**Beta-1,4-N-acetylgalactosaminyltransferase 3 (B4galnt3), Mus musculus**

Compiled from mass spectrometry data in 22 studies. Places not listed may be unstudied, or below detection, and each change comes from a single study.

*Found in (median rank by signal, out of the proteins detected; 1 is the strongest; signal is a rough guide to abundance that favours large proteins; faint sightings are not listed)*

  colon epithelium (Mus musculus with Citrobacter rodentium)	no. 1400 of 6300 (1 study)
  gastric epithelial cells	no. 1500 of 4400 (1 study)
  distal colon	no. 2200 of 6000 (1 study)
  colon epithelial cells	no. 2900 of 7300 (2 studies, 2800 to 3000)
  intestinal crypts	no. 2500 of 4100 (1 study)
  colon (Mus musculus with Citrobacter rodentium)	no. 2800 of 4700 (1 study)
  mIMCD3 cells	no. 3000 of 5400 (1 study)
  colon	no. 2900 of 4800 (1 study)
  CGR8 cells	no. 3700 of 6000 (1 study)
  stomach	no. 4400 of 7100 (1 study)
  mini-oocytes	no. 4100 of 6000 (1 study)
  embryonic stem cells	no. 4900 of 7200 (3 studies, 3700 to 5700)
  intestinal epithelial cells	no. 4900 of 7300 (1 study)

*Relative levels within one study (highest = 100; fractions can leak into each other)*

  fractions of 4T1 cells: motile vesicles 100, small extracellular vesicles 43, 2800 g pellet 34, blebbisomes 20, down to large extracellular vesicles 12

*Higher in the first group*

  PD0325901 only (CHIR99021 withdrawn) for 1 day vs 2iL [mouse E14Tg2a embryonic stem cells]: 2.1-fold (n=3)
  PD0325901 only (CHIR99021 withdrawn) for 3 days vs 2iL [mouse E14Tg2a embryonic stem cells]: 1.7-fold (n=3)
  postnatal day 5 vs day 2 [oocytes isolated from mouse ovaries]: 1000-fold (n=6)

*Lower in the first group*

  FOXO inhibitor vs none, both under mTOR inhibitor for 2 days [single pre-implantation mouse embryos]: 2.4-fold (n=5)
  FOXO inhibitor vs none, both under mTOR inhibitor for 5 days [single pre-implantation mouse embryos]: 2.2-fold (n=4)
  C. rodentium-attached vs non-attached cells, wild-type infection at 6 dpi [EpCAM+ colonic epithelial cells sorted from distal colon of C57BL/6 mice]: 1.4-fold (n=3)
  72 h vs 0 h [mouse embryonic stem cell-derived gastruloids]: quantified only in 0 h (n=3)
  96 h vs 0 h [mouse embryonic stem cell-derived gastruloids]: quantified only in 0 h (n=3)
  120 h vs 0 h [mouse embryonic stem cell-derived gastruloids]: quantified only in 0 h (n=3)
  postnatal day 15 vs day 10 [oocytes isolated from mouse ovaries]: quantified only in P10 (n=6)

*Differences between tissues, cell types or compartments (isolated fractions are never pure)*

  MoVes vs small EVs [extracellular vesicles from mouse 4T1 breast cancer cells]: 2.6-fold higher (n=3)
  MoVes vs large EVs [extracellular vesicles from mouse 4T1 breast cancer cells]: 7.1-fold higher (n=3)